**RPS15C (Small ribosomal subunit protein uS19y) in Arabidopsis thaliana**

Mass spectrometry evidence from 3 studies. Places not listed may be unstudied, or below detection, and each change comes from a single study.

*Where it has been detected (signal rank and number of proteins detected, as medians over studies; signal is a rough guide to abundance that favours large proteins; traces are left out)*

  mature pollen — #320 of 3700 (1 study)

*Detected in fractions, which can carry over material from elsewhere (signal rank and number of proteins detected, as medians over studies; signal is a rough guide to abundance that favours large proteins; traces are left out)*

  inflorescence, nuclei-enriched extract — #290 of 3200 (1 study)

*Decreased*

  nitrogen starvation vs control with nitrogen, in atg5 knockout, in Arabidopsis thaliana plants: 16-fold (n=4)